== cbiH2 (cobalt-factor-III C17-methyltransferase), Haloferax volcanii ==

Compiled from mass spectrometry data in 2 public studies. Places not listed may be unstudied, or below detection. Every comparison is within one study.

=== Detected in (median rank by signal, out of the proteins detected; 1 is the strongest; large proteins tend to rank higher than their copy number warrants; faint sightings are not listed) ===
cultured cells  no. 210 of 2200 (1 study)

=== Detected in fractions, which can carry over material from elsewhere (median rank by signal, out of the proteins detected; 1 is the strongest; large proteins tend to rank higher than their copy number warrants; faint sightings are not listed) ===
cultured cells, soluble fraction  no. 390 of 2200 (1 study)
cultured cells, membranes  no. 540 of 2200 (1 study)